Homo sapiens ATXN7 Ataxin-7

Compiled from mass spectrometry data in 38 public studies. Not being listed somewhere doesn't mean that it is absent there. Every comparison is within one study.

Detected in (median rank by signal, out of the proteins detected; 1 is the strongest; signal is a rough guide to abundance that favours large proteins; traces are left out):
  skeletal muscle; rank 1900 of 5100 (1 study)
  Merkel cell carcinoma xenograft tumor (Homo sapiens with Mus musculus); rank 4800 of 11000 (1 study)
  OCI-Ly1 cells; rank 4300 of 7900 (1 study)
  K029A cells; rank 4000 of 6600 (1 study)
  KBM-7 cells; rank 4400 of 7500 (1 study)
  pancreatic cancer cells; rank 4000 of 6300 (1 study)
  head and neck squamous cell carcinoma tumor; rank 5200 of 9200 (1 study)
  SUM159PT cells; rank 4700 of 7200 (1 study)
  renal proximal tubular epithelial cells; rank 4800 of 7500 (1 study)
  renal proximal tubular epithelial cells (Homo sapiens with BK polyomavirus); rank 4900 of 7500 (1 study)
  HEK293T cells; rank 5100 of 7700 (2 studies, 4500 to 5600)
  CD4+ T cells; rank 5000 of 7700 (1 study)
  LP-1 cells; rank 5300 of 8100 (1 study)
  NALM-6 cells; rank 5300 of 8100 (1 study)
  D283 Med cells; rank 5900 of 9600 (1 study)
  JJN-3 cells; rank 5600 of 8400 (1 study)
  HCT116 cells; rank 6400 of 11000 (1 study)
  MCF7 cells; rank 5800 of 8600 (2 studies, 5600 to 6000)
  NCI-H929 cells; rank 5800 of 8500 (1 study)
  iPSC-derived cardiomyocytes; rank 6700 of 11000 (1 study)
  LS180 cells; rank 7600 of 11000 (1 study)

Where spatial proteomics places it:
  nucleus; NCI-H1568 cells, NCI-H1975 cells, NCI-H2009 cells, NCI-H727 cells, HEK293 cells
  high-density nucleosol, including ribosome; HCC827 cells, NCI-H322 cells, U251 cells

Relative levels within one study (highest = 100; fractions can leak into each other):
  MCF7 cells 100, BT-20 cells 87, CAL-51 cells 83, SUM149PT cells 76, down to MDA-MB-157 cells 51

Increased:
  CR-1-31-B (10 nM, 36 h) vs DMSO — human A375 melanoma cells — 1.7× (n=4)
  day 4 of differentiation vs day 0 iPSCs — human Ff-I01 iPSCs differentiated into hepatocyte-like cells in 2D culture — 1.9× (n=2)
  day 7 of differentiation vs day 0 iPSCs — human Ff-I01 iPSCs differentiated into hepatocyte-like cells in 2D culture — 1.9× (n=3)
  day 9 of differentiation vs day 0 iPSCs — human Ff-I01 iPSCs differentiated into hepatocyte-like cells in 2D culture — 2.2× (n=3)
  day 11 of differentiation vs day 0 iPSCs — human Ff-I01 iPSCs differentiated into hepatocyte-like cells in 2D culture — 2.7× (n=3)
  day 13 of differentiation vs day 0 iPSCs — human Ff-I01 iPSCs differentiated into hepatocyte-like cells in 2D culture — 2.2× (n=3)
  IFN-γ (24 h) vs no IFN-γ, both with negative control siRNA — human NCI-H1944 lung adenocarcinoma cells — 1.4× (n=3)

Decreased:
  replicative senescent vs proliferative — NP-40-insoluble fraction of human IMR90 lung fibroblasts — 1.6× (n=4)
  differentiation day 3 (72 h) vs proliferating myoblasts (day -1) — immortalized human KM155C25 skeletal muscle satellite cells — 1.3× (n=3)
  differentiation day 4 (96 h) vs proliferating myoblasts (day -1) — immortalized human KM155C25 skeletal muscle satellite cells — 1.4× (n=3)
  compound T (48 h) vs DMSO — human NCI-H660 cells — 1.8× (n=3)
  RMC-7977 (168 h) vs DMSO — human PANC-1 pancreatic cancer cells — 1.6× (n=3)
  differentiation for 10 days vs undifferentiated, wild type — human SH-SY5Y neuroblastoma cells — 1.7× (n=3)

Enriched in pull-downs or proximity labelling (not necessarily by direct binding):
  PU.1 ΔQ-BirA vs NLS-BirA — BirA fusion streptavidin pull-downs from human CTV-1 cells — 5.4× (n=3)
  TurboID-PML wild type vs TurboID alone — streptavidin pull-downs from human U2OS cell lines stably expressing TurboID constructs — quantified only in PML WT (n=3)
  TurboID-PML 3MAS mutant vs TurboID alone — streptavidin pull-downs from human U2OS cell lines stably expressing TurboID constructs — quantified only in PML 3MAS (n=3)
  TurboID-Δ133p53β pull-down vs TurboID alone — streptavidin pull-downs from human U2OS Flp-In T-REx cells expressing TurboID fusions, induced with tetracycline for 24 h — quantified only in Δ133p53β (n=3)

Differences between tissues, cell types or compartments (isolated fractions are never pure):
  nucleus vs cytosol, resting cells — Homo sapiens CD4+ T cells — 11× higher (n=3)

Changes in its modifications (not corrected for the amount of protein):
  K257 acetylation (O15265): KANSL2 knockout vs wild type — human JJN3 multiple myeloma cells — 1.3× higher (n=4)
  K260 acetylation (O15265): KANSL2 knockout vs wild type — human JJN3 multiple myeloma cells — 1.4× higher (n=4)
  S337 phosphorylation (O15265): 30 min anti-IgM stimulation vs unstimulated, both with DMSO solvent — human BL-2 Burkitt lymphoma cells — 1.6× higher (n=2)
  S76 phosphorylation (H0YAT6): DYRK1A(WT)-SFB overexpression vs parental — human RPE-1 retinal pigment epithelial cells — 1.5× lower (n=4)
  S783 phosphorylation (O15265): 30 min anti-IgM stimulation vs unstimulated, both with DMSO solvent — human BL-2 Burkitt lymphoma cells — 1.8× lower (n=2)
  S840 phosphorylation (O15265): 30 min anti-IgM stimulation vs unstimulated, both with DMSO solvent — human BL-2 Burkitt lymphoma cells — 1.4× lower (n=2)
  S840 phosphorylation (O15265): brigatinib (2.5 µM, 24 h) vs untreated — human OVCAR-8 ovarian cancer cells — 1.6× higher (n=3)